# SIGMAR1 (Sigma non-opioid intracellular receptor 1) in Sus scrofa

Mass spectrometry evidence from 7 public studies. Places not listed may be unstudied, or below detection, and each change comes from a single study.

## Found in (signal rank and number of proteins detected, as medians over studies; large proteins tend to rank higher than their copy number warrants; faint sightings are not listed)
* liver | #1400 of 3700 (2 studies, 1100 to 1700)
* pancreas | #2300 of 6900 (1 study)
* proximal colon | #1700 of 3500 (1 study)
* granulosa cells | #2100 of 3100 (1 study)
* anterior pituitary cells | #3400 of 6400 (1 study)
* pancreatic ductal organoids | #4700 of 8300 (1 study)